# Mus musculus Pdhb, Pyruvate dehydrogenase E1 component subunit beta, mitochondrial [Q9D051] (entries 1 to 288 of 577)

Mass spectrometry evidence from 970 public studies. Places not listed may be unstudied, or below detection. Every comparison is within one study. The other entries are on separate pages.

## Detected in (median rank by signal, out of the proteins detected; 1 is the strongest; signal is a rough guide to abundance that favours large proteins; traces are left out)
round spermatids: rank 37 of 6100 (2 studies, 27 to 47)
sperm: rank 32 of 4200 (3 studies, 28 to 71)
brown adipose tissue: rank 46 of 3800 (12 studies, middle half 32 to 56)
adipose tissue: rank 71 of 6500 (1 study)
left ventricle: rank 76 of 4600 (7 studies, 32 to 100)
right ventricle: rank 82 of 4800 (4 studies, 46 to 100)
muscle-tendon junction: rank 71 of 3400 (1 study)
cardiomyocytes: rank 50 of 1600 (4 studies, 44 to 57)
midbrain: rank 91 of 5100 (1 study)
heart left ventricle: rank 66 of 2500 (8 studies, middle half 51 to 140)
diaphragm: rank 100 of 6100 (1 study)
kidney tubules: rank 100 of 6100 (2 studies, 97 to 110)
left atrium: rank 100 of 5300 (2 studies, 73 to 130)
right atrium: rank 110 of 5500 (2 studies, 100 to 120)
prefrontal cortex: rank 110 of 5600 (4 studies, 81 to 310)
heart: rank 90 of 3300 (39 studies, middle half 66 to 110)
olfactory bulb: rank 99 of 3600 (3 studies, 47 to 170)
ventral tegmental area: rank 97 of 3200 (1 study)
heart infarct border zone: rank 92 of 2900 (1 study)
hippocampal CA pyramidal cell layer: rank 110 of 3800 (1 study)
rectus femoris muscle: rank 92 of 2700 (1 study)
frontal cortex: rank 120 of 4200 (3 studies, 120 to 170)
muscle: rank 110 of 3500 (3 studies, 100 to 110)
Purkinje cells: rank 96 of 2600 (1 study)
astrocytes: rank 150 of 6800 (2 studies, 150 to 160)
extensor digitorum longus muscle: rank 110 of 3400 (2 studies)
subcutaneous white adipose tissue: rank 150 of 6100 (3 studies, 140 to 250)
subcutaneous adipose tissue: rank 160 of 6200 (2 studies, 120 to 190)
soleus muscle: rank 100 of 2700 (9 studies, middle half 94 to 120)
forebrain excitatory neurons: rank 140 of 4700 (1 study)
gonadal adipose tissue: rank 160 of 6400 (1 study)
dorsal root ganglion: rank 180 of 7900 (3 studies, 130 to 290)
cerebellum: rank 130 of 3600 (11 studies, middle half 110 to 160)
thalamus: rank 150 of 5200 (2 studies, 120 to 190)
cultured hippocampal neurons: rank 140 of 4400 (1 study)
skeletal muscle: rank 120 of 3000 (18 studies, middle half 95 to 140)
spinal cord: rank 130 of 3300 (6 studies, 88 to 180)
striatum: rank 160 of 4700 (11 studies, middle half 97 to 230)
hippocampus: rank 150 of 4100 (49 studies, middle half 100 to 200)
cardiac outflow tract: rank 190 of 6200 (1 study)
pancreatic beta cells: rank 130 of 2700 (2 studies, 57 to 200)
dentate gyrus: rank 150 of 3800 (2 studies, 52 to 250)
visceral adipose tissue: rank 200 of 6300 (2 studies, 130 to 270)
stomach: rank 220 of 7700 (3 studies, 200 to 600)
thoracic aorta: rank 170 of 4400 (2 studies, 73 to 260)
gastric epithelial cells: rank 170 of 4400 (1 study)
gastrocnemius muscle: rank 120 of 2300 (8 studies, middle half 110 to 130)
skeletal muscle fibers: rank 100 of 1500 (3 studies, 80 to 120)
tibialis anterior muscle: rank 120 of 1900 (4 studies, 100 to 190)
nucleus accumbens: rank 110 of 1700 (4 studies, 100 to 190)
testis: rank 190 of 4800 (10 studies, middle half 120 to 470)
brain: rank 180 of 4300 (47 studies, middle half 120 to 320)
hippocampal neurons: rank 240 of 7300 (2 studies)
kidney: rank 200 of 4800 (28 studies, middle half 150 to 250)
corpus callosum: rank 210 of 5100 (2 studies, 110 to 300)
hippocampal graft (Homo sapiens with Mus musculus): rank 250 of 7600 (1 study)
cerebral cortex: rank 200 of 4400 (16 studies, middle half 130 to 280)
brainstem: rank 180 of 3300 (1 study)
dentate gyrus granule cell layer: rank 190 of 3700 (1 study)
cortex: rank 160 of 2500 (5 studies, 79 to 460)
motor cortex: rank 140 of 2100 (1 study)
intestinal epithelial cells: rank 270 of 7300 (1 study)
medial forebrain bundle: rank 120 of 1500 (1 study)
colon epithelium (Mus musculus with Citrobacter rodentium): rank 260 of 6300 (1 study)
ventral mesencephalon: rank 130 of 1500 (1 study)
mixed forebrain culture: rank 190 of 3300 (1 study)
C2C12 myotubes: rank 200 of 3700 (4 studies, 62 to 370)
pluripotent stem cells: rank 280 of 7000 (1 study)
primary neurons: rank 240 of 5000 (2 studies, 210 to 260)
triceps brachii muscle: rank 150 of 2000 (1 study)
large intestine: rank 290 of 7300 (1 study)
caudate putamen: rank 130 of 1500 (1 study)
brain endothelial cells: rank 190 of 3100 (7 studies, 97 to 800)
submandibular gland: rank 220 of 3900 (1 study)
hypothalamus: rank 220 of 3900 (9 studies, middle half 200 to 250)
kidney glomerulus: rank 330 of 8800 (1 study)
thymus: rank 320 of 7800 (3 studies, 270 to 410)
quadriceps muscle: rank 200 of 3100 (3 studies, 160 to 250)
kidney (Mus musculus with Mouse kidney parvovirus): rank 170 of 2100 (1 study)
cortical neurons: rank 270 of 4900 (9 studies, middle half 270 to 390)
medial prefrontal cortex: rank 200 of 2400 (1 study)
blastocyst: rank 260 of 4200 (5 studies, 230 to 390)
inhibitory forebrain neurons: rank 250 of 3800 (1 study)
Y1 cells: rank 250 of 3400 (1 study)
tendon: rank 230 of 3000 (2 studies, 110 to 350)
neural retina: rank 340 of 6200 (2 studies, 260 to 420)
type II pneumocytes: rank 180 of 1600 (1 study)
flexor digitorum brevis muscle: rank 190 of 1700 (1 study)
osteoclasts: rank 270 of 3400 (1 study)
aortic root: rank 230 of 2400 (1 study)
reprogrammed hepatocytes: rank 290 of 3800 (1 study)
IMG microglial cells: rank 420 of 7700 (2 studies, 320 to 510)
peritoneal macrophages: rank 400 of 6800 (1 study)
circle of Willis: rank 300 of 4000 (1 study)
lacrimal gland: rank 190 of 1500 (1 study)
hippocampal slice culture: rank 210 of 1800 (1 study)
epididymal white adipose tissue: rank 340 of 4800 (5 studies, 190 to 750)
gastruloids: rank 360 of 5000 (1 study)
pancreatic cancer organoids: rank 360 of 5100 (1 study)
colon epithelial cells: rank 360 of 4700 (5 studies, 220 to 1300)
cerebral microvessels: rank 250 of 2300 (1 study)
Neuro-2a cells: rank 380 of 5200 (4 studies, 280 to 550)
mesangial cells: rank 310 of 3500 (1 study)
spinal cord stem cell cultures: rank 360 of 4900 (1 study)
small intestine: rank 370 of 5200 (3 studies, 360 to 640)
sciatic nerve: rank 390 of 5500 (6 studies, 250 to 1700)
glomeruli: rank 530 of 9700 (1 study)
cecal submucosal edema: rank 240 of 2100 (1 study)
splenic red pulp macrophages: rank 430 of 6400 (1 study)
gonadal white adipocytes: rank 480 of 7600 (1 study)
late 2-cell embryo: rank 390 of 5200 (2 studies)
kidney cortex: rank 240 of 1700 (2 studies, 200 to 270)
GT1-7 cells: rank 340 of 3700 (1 study)
suprachiasmatic nucleus: rank 220 of 1500 (1 study)
aorta: rank 300 of 2800 (6 studies, 200 to 620)
bone marrow-derived dendritic cells (Mus musculus with Murine coronavirus): rank 290 of 2600 (1 study)
forebrain: rank 400 of 4700 (2 studies, 140 to 660)
hematopoietic progenitor cells: rank 480 of 6600 (1 study)
late 1-cell embryo: rank 430 of 5200 (2 studies, 420 to 440)
granulosa cells: rank 340 of 3200 (1 study)
hepatoma cells: rank 560 of 8600 (1 study)
dorsal root ganglion macrophages: rank 260 of 1900 (1 study)
cortico-hippocampal neurons: rank 380 of 3800 (1 study)
pancreatic islets: rank 460 of 5500 (7 studies, 190 to 630)
spermatogonia: rank 480 of 5900 (2 studies, 410 to 560)
glomerular endothelial cells: rank 400 of 4000 (1 study)
trachea: rank 230 of 1300 (1 study)
lung fibroblasts: rank 540 of 7100 (1 study)
liver-recruited macrophages: rank 440 of 4600 (1 study)
primary myoblasts: rank 460 of 5000 (2 studies, 370 to 550)
cortical neurons (Mus musculus with West Nile virus): rank 450 of 4800 (1 study)
retina: rank 360 of 3100 (15 studies, middle half 300 to 480)
KP-1 cells: rank 400 of 3600 (1 study)
kidney medullary cells: rank 430 of 4200 (1 study)
KPK cells: rank 400 of 3700 (1 study)
spleen B cells: rank 520 of 5900 (2 studies, 380 to 650)
small intestine epithelium: rank 440 of 4200 (2 studies, 320 to 560)
Hoxb8-derived macrophages: rank 490 of 5100 (2 studies, 460 to 520)
podocytes: rank 510 of 5500 (2 studies, 340 to 670)
microglia: rank 510 of 5600 (10 studies, middle half 340 to 590)
colon (Mus musculus with Citrobacter rodentium): rank 470 of 4700 (1 study)
paw skin: rank 570 of 6900 (2 studies, 440 to 700)
glomerulus: rank 450 of 4200 (5 studies, 96 to 570)
macrophages: rank 510 of 5500 (2 studies, 330 to 690)
intestinal smooth muscle: rank 220 of 960 (1 study)
lung: rank 500 of 5000 (22 studies, middle half 390 to 680)
embryonic stem cells: rank 500 of 4900 (26 studies, middle half 440 to 620)
C2C12 cells: rank 550 of 6100 (2 studies, 530 to 580)
calvarial osteoblasts: rank 500 of 4800 (1 study)
cone photoreceptors: rank 240 of 1100 (1 study)
heart endothelial cells: rank 210 of 820 (1 study)
morula: rank 360 of 2400 (4 studies, 300 to 510)
cancer-associated fibroblasts: rank 550 of 5500 (1 study)
bone marrow-derived dendritic cells: rank 400 of 2900 (2 studies, 260 to 530)
sublingual gland: rank 460 of 3900 (1 study)
pulmonary artery smooth muscle cells: rank 350 of 2200 (1 study)
fibroblasts: rank 590 of 6400 (2 studies, 480 to 700)
fetal liver HSPCs: rank 450 of 3800 (1 study)
superior mesenteric artery: rank 370 of 2400 (1 study)
natural killer cells: rank 510 of 4600 (2 studies, 430 to 590)
cortical cultures (Mus musculus with Human alphaherpesvirus 1): rank 480 of 4100 (1 study)
embryonic heart ventricle: rank 170 of 500 (1 study)
liver: rank 510 of 4500 (96 studies, middle half 410 to 630)
retinal progenitor cells: rank 530 of 4700 (1 study)
Hoxb8-FL cells: rank 390 of 2600 (1 study)
cortical astrocytes: rank 480 of 3900 (2 studies, 190 to 780)
MII oocytes: rank 480 of 3800 (4 studies, 390 to 540)
intestinal organoids: rank 530 of 4600 (3 studies, 340 to 590)
oocytes and preimplantation embryos: rank 400 of 2600 (1 study)
activated B cells: rank 700 of 7800 (2 studies, 550 to 850)
aortic arch: rank 330 of 1700 (3 studies, 250 to 390)
back skin: rank 480 of 3600 (1 study)
mIMCD-3 cells: rank 580 of 5100 (2 studies, 410 to 740)
hepatocytes: rank 490 of 3600 (6 studies, 180 to 900)
pericytes: rank 580 of 5000 (1 study)
seminal vesicle: rank 200 of 560 (1 study)
cochlea: rank 300 of 1300 (1 study)
cortical cultures: rank 540 of 4200 (1 study)
8-cell embryo: rank 360 of 1900 (4 studies, 350 to 380)
primary hepatocytes: rank 590 of 4900 (2 studies, 550 to 630)
lineage-negative bone marrow cells: rank 530 of 4000 (1 study)
B cells: rank 660 of 6000 (3 studies, 530 to 910)
tenocytes: rank 670 of 6200 (1 study)
marginal zone B cells: rank 590 of 4900 (1 study)
spinal cord neural stem cells: rank 620 of 5400 (1 study)
splenic marginal zone B cells: rank 600 of 4900 (1 study)
MEF cells: rank 610 of 5100 (1 study)
spleen T cells: rank 490 of 3300 (1 study)
pelvis: rank 670 of 6100 (1 study)
Renca cells: rank 260 of 920 (1 study)
spinal cord macrophages: rank 790 of 8400 (1 study)
iKras PDAC cells: rank 620 of 5100 (1 study)
preCFU-E bone marrow progenitors: rank 580 of 4400 (1 study)
pancreas: rank 610 of 4800 (4 studies, 150 to 1300)
neuroblastoma tumor: rank 800 of 8200 (2 studies, 630 to 970)
anterior presomitic mesoderm: rank 770 of 7500 (1 study)
2-cell embryo: rank 380 of 1800 (2 studies, 370 to 390)
somites: rank 780 of 7500 (1 study)
oocytes: rank 410 of 2000 (7 studies, 300 to 560)
lymph node fibroblastic reticular cells: rank 470 of 2800 (1 study)
B16-F10 cells: rank 770 of 7400 (1 study)
CD8+ T cells: rank 730 of 6500 (15 studies, middle half 660 to 940)
colon enterocytes: rank 350 of 1500 (1 study)
blood progenitor cells: rank 840 of 8300 (1 study)
peritoneal mast cells: rank 630 of 4700 (1 study)
4-cell embryo: rank 380 of 1700 (4 studies, 370 to 420)
embryonic fibroblasts: rank 650 of 4800 (26 studies, middle half 490 to 760)
renal proximal tubule cells: rank 420 of 2000 (1 study)
activated splenocytes: rank 660 of 5000 (1 study)
peritoneal exudate cells: rank 640 of 4700 (1 study)
CD4+ T cells: rank 730 of 6100 (9 studies, middle half 670 to 920)
small mesenteric artery: rank 310 of 1100 (1 study)
spleen: rank 760 of 6600 (11 studies, middle half 580 to 940)
abscess interface (Mus musculus with Staphylococcus aureus): rank 440 of 2200 (1 study)
muscle stem cells: rank 730 of 5900 (2 studies, 150 to 1300)
BMA3.1A7 cells: rank 710 of 5500 (1 study)
leukemia stem cells: rank 740 of 6100 (2 studies, 720 to 770)
bone marrow pro/pre-B cells: rank 620 of 4200 (1 study)
RAW264.7 cells: rank 680 of 4900 (5 studies, 570 to 1000)
muscle satellite cells: rank 500 of 2700 (1 study)
cortical GFP-negative cells: rank 610 of 3900 (2 studies, 450 to 770)
posterior presomitic mesoderm: rank 840 of 7400 (1 study)
germinal vesicle oocytes: rank 600 of 3800 (2 studies, 450 to 750)
BV-2 cells: rank 760 of 6000 (5 studies, 450 to 980)
1-cell embryo: rank 440 of 2000 (2 studies, 430 to 450)
lymph node T cells: rank 820 of 7000 (1 study)
NIH-3T3 cells: rank 640 of 4300 (9 studies, middle half 590 to 780)
colon absorptive progenitor cells: rank 400 of 1600 (1 study)
feces (microbial community with Mus musculus): rank 170 of 310 (1 study)
hematopoietic stem cells: rank 390 of 1500 (3 studies, 380 to 590)
LM3 cells: rank 770 of 5800 (1 study)
embryo: rank 740 of 5400 (2 studies, 570 to 910)
pre-B cells: rank 550 of 3000 (2 studies, 540 to 570)
neural progenitor cells: rank 640 of 4000 (2 studies, 620 to 670)
forearm bone: rank 810 of 6400 (1 study)
activated T cells: rank 480 of 2300 (1 study)
lung endothelial cells: rank 310 of 900 (1 study)
NCU10K cells: rank 620 of 3600 (1 study)
colon crypt stem cells: rank 410 of 1600 (1 study)
colon: rank 600 of 3400 (11 studies, middle half 410 to 710)
Hoxb8 progenitor cells: rank 720 of 4800 (1 study)
gonadal white adipose tissue: rank 340 of 1000 (1 study)
Th2 cells: rank 880 of 7200 (2 studies, 440 to 1300)
neural stem cells: rank 620 of 3600 (4 studies, 260 to 1300)
preMegE bone marrow progenitors: rank 680 of 4200 (1 study)
EpH4 cells: rank 450 of 1800 (1 study)
CT26 cells: rank 490 of 2100 (1 study)
C2C12 myoblasts: rank 440 of 1700 (1 study)
calvaria: rank 720 of 4600 (1 study)
skin fibroblasts: rank 790 of 5400 (1 study)
CGR8 cells: rank 840 of 6000 (1 study)
bEnd.3 cells: rank 790 of 5300 (2 studies, 730 to 850)
ovary: rank 900 of 6900 (2 studies, 410 to 1400)
prostate: rank 600 of 3100 (2 studies, 430 to 770)
embryo head: rank 940 of 7400 (1 study)
Th17 cells: rank 740 of 4600 (2 studies, 480 to 1000)
skeletal muscle endothelial cells: rank 310 of 810 (1 study)
jejunum: rank 740 of 4500 (4 studies, 400 to 1500)
nucleus pulposus: rank 720 of 4300 (1 study)
cecum: rank 710 of 4200 (1 study)
femur: rank 680 of 3700 (2 studies, 510 to 840)
immortalized bone marrow-derived macrophages: rank 740 of 4400 (5 studies, 700 to 1300)
metaphase II oocytes: rank 450 of 1600 (1 study)
middle cerebral artery: rank 370 of 1100 (1 study)
head: rank 850 of 5800 (1 study)
J774A.1 cells: rank 860 of 5900 (1 study)
T cells: rank 800 of 5100 (4 studies, 480 to 880)
skin: rank 580 of 2600 (4 studies, 550 to 720)
Paneth cells (Mus musculus with Salmonella enterica): rank 770 of 4600 (1 study)
full-grown oocytes: rank 650 of 3200 (2 studies, 520 to 780)
Paneth cells: rank 780 of 4600 (1 study)
immortalized macrophages: rank 670 of 3400 (2 studies, 650 to 700)
CLU177 cells: rank 740 of 4100 (1 study)
Hepa 1-6 cells: rank 910 of 6100 (2 studies, 710 to 1100)
naive CD8+ T cells: rank 800 of 4700 (2 studies, 600 to 1000)
RIL-175 cells: rank 510 of 1900 (1 study)
forepaw: rank 700 of 3500 (1 study)
ML-1 cells: rank 990 of 7000 (1 study)
intestine: rank 930 of 6000 (4 studies, 700 to 1500)
Hoxb8-derived neutrophils: rank 750 of 3900 (1 study)
naive CD4+ T cells: rank 710 of 3500 (4 studies, 470 to 1300)
lung adenocarcinoma cells: rank 890 of 5500 (1 study)
distal colon: rank 930 of 6000 (1 study)
cytotoxic T cells: rank 980 of 6600 (5 studies, 830 to 1000)
3T3-L1 adipocytes: rank 670 of 3000 (1 study)
bone marrow-derived macrophages: rank 740 of 3600 (13 studies, middle half 660 to 850)
T-cell blasts: rank 810 of 4100 (1 study)
MIN6 cells: rank 960 of 5600 (2 studies, 470 to 1400)